Title: Hint2 (Histidine triad nucleotide-binding protein 2 mitochondrial) in Mesocricetus auratus

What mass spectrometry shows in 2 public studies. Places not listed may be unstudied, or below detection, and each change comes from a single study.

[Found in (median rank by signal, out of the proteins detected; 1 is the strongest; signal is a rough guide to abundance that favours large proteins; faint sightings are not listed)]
* inferior colliculus  #1200 of 5000 (1 study)
* BHK-21 cells  #4000 of 7000 (1 study)

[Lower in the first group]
* 4 °C cold exposure vs 37 °C [hamster BHK-21 fibroblast cells]: 1.5-fold (n=4)